# Homo sapiens FAS – Tumor necrosis factor receptor superfamily member 6 (entries 1 to 207 of 415)

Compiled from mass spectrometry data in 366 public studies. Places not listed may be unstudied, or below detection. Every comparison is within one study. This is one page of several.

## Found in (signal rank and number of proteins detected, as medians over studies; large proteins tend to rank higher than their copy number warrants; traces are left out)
• ovarian clear cell carcinoma cells [rank 650 of 6100 (1 study)]
• JJN-3 cells [rank 840 of 8400 (1 study)]
• CD4+ CAR-T cells [rank 900 of 5100 (1 study)]
• Ewing sarcoma cells [rank 1100 of 7300 (1 study)]
• valve interstitial cells [rank 1400 of 7600 (1 study)]
• VCaP cells [rank 1300 of 6300 (2 studies, 1200 to 1400)]
• pleura [rank 1400 of 5500 (1 study)]
• Caki-2 cells [rank 1100 of 3300 (1 study)]
• N/TERT-1 keratinocytes [rank 1600 of 6900 (1 study)]
• foreskin fibroblasts [rank 1700 of 7200 (1 study)]
• CD8+ T cell clones [rank 1100 of 2800 (1 study)]
• astrocytes (Homo sapiens with Human immunodeficiency virus 1 with Severe acute respiratory syndrome coronavirus 2) [rank 1600 of 5600 (1 study)]
• SD-1 cells [rank 1600 of 5700 (1 study)]
• HFFF2 cells [rank 1800 of 6700 (1 study)]
• HMy2.C1R cells [rank 2000 of 7700 (1 study)]
• astrocytes (Homo sapiens with Severe acute respiratory syndrome coronavirus 2) [rank 1700 of 5600 (1 study)]
• low-grade serous ovarian carcinoma cell lines [rank 1700 of 5500 (1 study)]
• ACHN cells [rank 1400 of 3400 (1 study)]
• kidney tubular epithelial cells [rank 2400 of 9200 (1 study)]
• MRC-5 cells [rank 1900 of 5900 (1 study)]
• podocytes [rank 1300 of 2900 (1 study)]
• SGBS preadipocytes [rank 1300 of 2600 (1 study)]
• MRC-5 cells (Homo sapiens with Simian adenovirus Y25 with Severe acute respiratory syndrome coronavirus 2) [rank 1900 of 5900 (1 study)]
• astrocytes [rank 1900 of 5600 (1 study)]
• GP2d cells [rank 2100 of 6700 (1 study)]
• synovial fibroblasts [rank 1700 of 4100 (2 studies, 840 to 2500)]
• iPSC-derived astrocytes (Homo sapiens with JC polyomavirus) [rank 2300 of 7600 (1 study)]
• mesenchymal stem cells [rank 2100 of 6300 (3 studies, 1700 to 2500)]
• blood [rank 1500 of 3400 (1 study)]
• mesangial cells [rank 2200 of 6800 (1 study)]
• 3D bone model [rank 1600 of 3300 (1 study)]
• T cells [rank 1800 of 4100 (4 studies, 1700 to 2800)]
• proximal tubular epithelial cells [rank 2200 of 6400 (1 study)]
• RC-K8 cells [rank 2400 of 7800 (1 study)]
• pericytes (Homo sapiens with Severe acute respiratory syndrome coronavirus 2) [rank 2300 of 6500 (1 study)]
• HPAC cells [rank 2200 of 6100 (1 study)]
• pericytes (Homo sapiens with Human immunodeficiency virus 1 with Severe acute respiratory syndrome coronavirus 2) [rank 2300 of 6500 (1 study)]
• dermal fibroblasts [rank 2200 of 5700 (9 studies, middle half 2100 to 3000)]
• MCF10A cells [rank 2500 of 7200 (5 studies, 1400 to 4700)]
• regulatory T cells [rank 1600 of 3100 (1 study)]
• aortic valve [rank 1800 of 3800 (1 study)]
• WI-38 cells [rank 1500 of 2500 (1 study)]
• colorectal tumor [rank 3000 of 10000 (1 study)]
• fibroblasts (Homo sapiens with Murine respirovirus) [rank 2600 of 7300 (1 study)]
• SNU-C5 cells (Homo sapiens with Escherichia coli) [rank 2900 of 9100 (1 study)]
• alveolar type 2 epithelial cells [rank 1600 of 2600 (1 study)]
• AMO-1 cells [rank 2200 of 5300 (1 study)]
• SNU-C5 cells [rank 2800 of 8000 (1 study)]
• Caki-1 cells [rank 1800 of 3400 (1 study)]
• adrenal gland [rank 1900 of 3600 (1 study)]
• skeletal muscle myotubes [rank 1800 of 3300 (1 study)]
• intestine [rank 1500 of 2200 (1 study)]
• lymphoblastoid cells [rank 1900 of 3600 (2 studies, 1400 to 2400)]
• HUVEC-CS cells [rank 2500 of 5900 (1 study)]
• Tig120 fibroblasts [rank 1900 of 3500 (1 study)]
• pericytes [rank 2600 of 6500 (1 study)]
• IMR-90 cells [rank 2800 of 7500 (1 study)]
• CD8+ T cells [rank 1800 of 2900 (1 study)]
• mitral valve [rank 1800 of 3000 (1 study)]
• 1BR3-hTERT cells [rank 2800 of 7400 (1 study)]
• RMG-1 cells [rank 1700 of 2500 (1 study)]
• bone marrow mesenchymal stromal cells [rank 2300 of 4800 (2 studies, 2000 to 2500)]
• CD8+ CAR-T cells [rank 2700 of 6400 (1 study)]
• CD4+ T cells [rank 3000 of 7700 (2 studies, 2400 to 3600)]
• cardiac fibroblasts [rank 2100 of 3900 (1 study)]
• Panc 10.05 cells [rank 2500 of 5500 (1 study)]
• hepatocyte spheroids [rank 2000 of 3400 (2 studies, 1900 to 2100)]
• A-498 cells [rank 2500 of 5300 (2 studies, 1700 to 3400)]
• cultured breast cell line [rank 2900 of 6900 (1 study)]
• RPE1 cells [rank 2500 of 5100 (2 studies, 2300 to 2600)]
• hepatic stellate cells [rank 2800 of 6400 (1 study)]
• skin fibroblasts [rank 2300 of 4500 (6 studies, 1400 to 5300)]
• colon organoids [rank 2900 of 6800 (1 study)]
• ABC-1 cells [rank 2000 of 3300 (1 study)]
• bile duct [rank 2400 of 4600 (1 study)]
• HFFF-TERT fibroblasts (Homo sapiens with human cytomegalovirus) [rank 3100 of 7300 (1 study)]
• amniotic fluid cells [rank 1900 of 2700 (1 study)]
• liver spheroids [rank 2800 of 5900 (1 study)]
• SUM159PT cells [rank 2900 of 6400 (2 studies, 2700 to 3100)]
• olfactory neuroepithelial cells [rank 2000 of 2900 (1 study)]
• activated CD4+ T cells [rank 2100 of 3400 (1 study)]
• BT40 cells [rank 2500 of 4600 (1 study)]
• ARPE-19 cells [rank 3400 of 8300 (1 study)]
• SK-N-SH cells (Homo sapiens with Severe acute respiratory syndrome coronavirus 2) [rank 2500 of 4600 (1 study)]
• bone marrow stromal stem cells [rank 2300 of 3700 (1 study)]
• fibroblasts [rank 3100 of 6800 (3 studies, 2600 to 3100)]
• glioblastoma cells [rank 3500 of 8700 (2 studies)]
• iPSC-derived astrocytes [rank 3100 of 6800 (4 studies, 1600 to 4700)]
• prostate tumor orthograft (Homo sapiens with Mus musculus) [rank 2100 of 3000 (1 study)]
• monocyte-derived macrophages [rank 2700 of 5000 (4 studies, 1500 to 4000)]
• neutrophils [rank 2500 of 4100 (2 studies, 2200 to 2700)]
• NCI-H292 cells [rank 3000 of 6000 (1 study)]
• cardiac endothelial cells [rank 3500 of 8400 (1 study)]
• HT-1080 cells [rank 3500 of 8200 (3 studies, 1400 to 3900)]
• T24 cells [rank 3400 of 7700 (2 studies, 1700 to 5100)]
• hTERT RPE-1 cells [rank 3300 of 7100 (3 studies, 2200 to 4000)]
• cancer-associated fibroblasts [rank 3200 of 6700 (2 studies, 3000 to 3400)]
• patient-derived tumoroids [rank 3200 of 6600 (1 study)]
• colon [rank 2900 of 5600 (2 studies, 1900 to 4000)]
• A431 cells [rank 3500 of 8000 (2 studies, 3400 to 3600)]
• enteroids [rank 3100 of 6300 (1 study)]
• bronchial epithelial cells [rank 2400 of 3700 (1 study)]
• EGI-1 cells [rank 3000 of 5800 (1 study)]
• induced regulatory T cells [rank 2300 of 3500 (1 study)]
• colon mucosa [rank 2700 of 4600 (2 studies)]
• HFF-1 cells (Homo sapiens with Human betaherpesvirus 5) [rank 2900 of 5100 (1 study)]
• HSMM-C3 cells [rank 2600 of 4100 (1 study)]
• primary hepatocytes [rank 3000 of 5400 (2 studies, 2800 to 3100)]
• giant cell tumor of bone cells [rank 3400 of 7000 (1 study)]
• Flp-In T-REx 293 cells [rank 3700 of 8300 (1 study)]
• lung [rank 3800 of 8800 (3 studies, 3300 to 5800)]
• urothelial tumor cells [rank 2500 of 3700 (1 study)]
• HaCaT cells (Homo sapiens with Human alphaherpesvirus 1) [rank 3300 of 6600 (1 study)]
• nasal mucosa [rank 2600 of 4000 (1 study)]
• MM.1S cells [rank 3300 of 6500 (2 studies, 1800 to 4800)]
• Hs 578T cells [rank 3100 of 5800 (1 study)]
• peripheral blood mononuclear cells [rank 3400 of 6600 (1 study)]
• renal proximal tubular epithelial cells [rank 3600 of 7500 (1 study)]
• SiHa cells (Homo sapiens with Human papillomavirus type 16) [rank 2600 of 3900 (1 study)]
• urothelial tumoroids [rank 2600 of 3800 (1 study)]
• HBEC3-KT cells [rank 2900 of 4600 (1 study)]
• KMS-34 cells [rank 2900 of 4700 (1 study)]
• nasal epithelium ALI culture (Homo sapiens with Severe acute respiratory syndrome coronavirus 2) [rank 2800 of 4300 (1 study)]
• myotubes [rank 3000 of 4800 (1 study)]
• renal proximal tubular epithelial cells (Homo sapiens with BK polyomavirus) [rank 3700 of 7500 (1 study)]
• RCC4 cells [rank 3400 of 6300 (1 study)]
• nasal epithelium ALI culture [rank 2800 of 4300 (1 study)]
• BT-549 cells [rank 3700 of 7200 (2 studies, 3100 to 4200)]
• BJ-5ta cells [rank 3500 of 6400 (1 study)]
• soleus muscle [rank 3300 of 5800 (1 study)]
• SW480 cells [rank 3900 of 7700 (4 studies, 3400 to 4200)]
• CD4+CCR6+ T cells [rank 3100 of 5000 (1 study)]
• hepatocytes [rank 3100 of 4800 (2 studies, 3000 to 3100)]
• differentiated neural progenitor cells [rank 3400 of 5900 (1 study)]
• DAOY cells [rank 3700 of 7000 (1 study)]
• osteoblasts [rank 3800 of 7100 (1 study)]
• synovial membrane [rank 3700 of 7000 (1 study)]
• DKFZ-BT40 cells [rank 3400 of 5600 (1 study)]
• HFFF-TERT fibroblasts (Homo sapiens with Human betaherpesvirus 5) [rank 3900 of 7800 (1 study)]
• aortic smooth muscle cells [rank 3200 of 5300 (1 study)]
• liver [rank 3100 of 4900 (7 studies, 2900 to 4300)]
• SCaBER cells [rank 3300 of 5400 (1 study)]
• dental pulp stem cells [rank 3000 of 4400 (1 study)]
• bone marrow mesenchymal stem cells [rank 3800 of 7100 (1 study)]
• pancreatic tumor [rank 4100 of 8200 (2 studies, 4000 to 4300)]
• metastatic pancreatic ductal adenocarcinoma tumor [rank 3800 of 7000 (1 study)]
• iPSC-derived macrophages [rank 4400 of 9100 (1 study)]
• HFF-1 cells [rank 3400 of 5400 (3 studies, 2300 to 3700)]
• LP-1 cells [rank 4100 of 8100 (1 study)]
• cultured adipocytes [rank 3600 of 6000 (1 study)]
• EBC-1 cells [rank 3900 of 7100 (1 study)]
• A549 cells [rank 3900 of 7100 (12 studies, middle half 3200 to 4400)]
• KM12SM cells [rank 3800 of 6700 (1 study)]
• RKO cells [rank 3900 of 7000 (1 study)]
• A549-ACE2 cells (Homo sapiens with Severe acute respiratory syndrome-related coronavirus) [rank 3200 of 4800 (1 study)]
• A549 cells (Homo sapiens with Influenza A virus) [rank 4400 of 8800 (2 studies, 2700 to 6000)]
• midbrain organoids [rank 3700 of 6300 (1 study)]
• liver endothelial cells [rank 4300 of 8400 (1 study)]
• fibroblasts (Homo sapiens with Human betaherpesvirus 5) [rank 3900 of 6900 (1 study)]
• KBM-7 cells [rank 4100 of 7500 (1 study)]
• DKFZ-BT66 cells [rank 3600 of 5700 (1 study)]
• A375 cells [rank 4100 of 7500 (2 studies, 3100 to 5100)]
• kidney endothelial cells [rank 4400 of 8500 (1 study)]
• lung endothelial cells [rank 4400 of 8500 (1 study)]
• MCF7 and T47D cells [rank 4100 of 7400 (1 study)]
• HEK293 cells [rank 4100 of 7400 (14 studies, middle half 3800 to 4700)]
• GSC456 glioblastoma stem cells [rank 4000 of 7000 (1 study)]
• bone marrow plasma cells [rank 3700 of 5900 (1 study)]
• jejunal enterocytes [rank 3800 of 6200 (1 study)]
• H4 cells [rank 3500 of 5100 (1 study)]
• IGROV1 cells [rank 3500 of 5200 (1 study)]
• retinal pigment epithelium [rank 4100 of 7100 (1 study)]
• cervical squamous cell carcinoma cells [rank 3900 of 6300 (1 study)]
• memory T cells [rank 3700 of 5500 (1 study)]
• colon goblet cells [rank 4100 of 6800 (1 study)]
• ovarian tumor [rank 4300 of 7700 (2 studies)]
• T47D cells [rank 3600 of 5300 (2 studies, 2500 to 4800)]
• blood outgrowth endothelial cells [rank 4500 of 8300 (1 study)]
• HFFF2 cells (Homo sapiens with Human betaherpesvirus 5) [rank 4100 of 6800 (1 study)]
• microglia [rank 4200 of 7200 (1 study)]
• A549-ACE2 cells (Homo sapiens with Severe acute respiratory syndrome coronavirus 2) [rank 3700 of 5500 (2 studies, 3300 to 4200)]
• MCF7 cells [rank 4500 of 8200 (2 studies, 3300 to 5700)]
• intestinal epithelial cell monolayers [rank 3800 of 5500 (1 study)]
• aortic endothelial cells [rank 4700 of 8600 (1 study)]
• LS180 cells [rank 5300 of 11000 (1 study)]
• KM12C cells [rank 4200 of 6800 (1 study)]
• placenta barrier model [rank 4300 of 7000 (1 study)]
• fibroblasts (Homo sapiens with human cytomegalovirus) [rank 4200 of 6600 (1 study)]
• iPSC-derived retinal pigment epithelium [rank 4500 of 7600 (1 study)]
• cardiac organoids [rank 4200 of 6600 (1 study)]
• cholangiocytes [rank 4500 of 7500 (1 study)]
• embryonic stem cells [rank 5000 of 8900 (1 study)]
• urothelial cells [rank 4600 of 7500 (1 study)]
• Jurkat cells [rank 4600 of 7600 (4 studies, 3700 to 5100)]
• WM239A cells [rank 4500 of 7200 (1 study)]
• lung tumor [rank 4400 of 6800 (2 studies, 3900 to 4900)]
• TEX cells [rank 4400 of 6800 (1 study)]
• NB1 cells [rank 4900 of 8300 (2 studies, 3700 to 6200)]
• HepG2 cells [rank 4900 of 8200 (9 studies, middle half 4500 to 5500)]
• A549-ACE2 cells [rank 4300 of 6300 (1 study)]
• lymphoma cell lines [rank 5200 of 9100 (1 study)]
• OV231 cells [rank 4600 of 7200 (1 study)]
• U2OS cells [rank 4700 of 7200 (6 studies, 2900 to 6000)]
• HCT116 cells [rank 5000 of 7900 (6 studies, 3100 to 6300)]
• HaCaT cells [rank 5000 of 8100 (2 studies, 3500 to 6600)]
• MEL202 R625G-DEG cells [rank 5000 of 7900 (1 study)]
• transplanted colon organoids [rank 4600 of 6700 (1 study)]